ATXN2 (Ataxin 2), Chlorocebus sabaeus [A0A0D9S3L7]

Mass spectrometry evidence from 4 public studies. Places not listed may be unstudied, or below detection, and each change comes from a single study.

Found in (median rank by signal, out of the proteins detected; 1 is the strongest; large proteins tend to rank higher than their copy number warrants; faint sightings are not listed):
Vero E6 cells — #1800 of 5100 (2 studies, 1200 to 2400)
Vero E6 cells (Chlorocebus sabaeus with Severe acute respiratory syndrome coronavirus 2) — #1900 of 4400 (3 studies, 1300 to 2100)
COS-7 cells — #3200 of 7900 (1 study)